Rcvrn Recoverin in Mus musculus

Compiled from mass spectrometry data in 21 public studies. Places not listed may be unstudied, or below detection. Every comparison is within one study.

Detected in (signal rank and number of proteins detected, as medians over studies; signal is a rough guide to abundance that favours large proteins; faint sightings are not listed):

  rod photoreceptors [no. 28 of 1100 (1 study)]
  neural retina [no. 74 of 6200 (2 studies, 64 to 85)]
  cone photoreceptors [no. 34 of 1100 (1 study)]
  retina [no. 76 of 3000 (16 studies, middle half 60 to 170)]
  thoracic aorta [no. 5000 of 7900 (1 study)]

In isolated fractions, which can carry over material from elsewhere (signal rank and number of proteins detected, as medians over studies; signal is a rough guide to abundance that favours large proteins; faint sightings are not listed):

  retina photoreceptor segments, photoreceptor segments [no. 23 of 3000 (1 study)]
  retina outer nuclear layer, outer nuclear layer [no. 25 of 3200 (1 study)]
  retina, membranes [no. 640 of 4200 (1 study)]

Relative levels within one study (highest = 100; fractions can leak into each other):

  rod photoreceptors 100, cone photoreceptors 67, retina 46

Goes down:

  rd10 (vehicle-treated) vs normal C57BL/6J — neural retina of mice at postnatal day 18 — 1.6x (n=4)
  AdipoR1 knockout vs wild type — neural retina of mice — 1.6x (n=6)
  Rho P23H/WT retinitis pigmentosa model vs wild type — retinas of adult C57BL/6J mice — 1.7x (n=8)
  rd10 retinal degeneration vs wild type, both dark-reared — retina of dark-reared C57BL/6J mice at about postnatal day 37 — 2.3x (n=4)
  rd10 retinal degeneration vs wild type — retinas of young adult C57BL/6J mice raised in the dark until P28 then in cyclic light — 9.7x (n=6)
  Oat knockout vs heterozygous — retina of Oat mutant mouse line — 1.6x (n=4)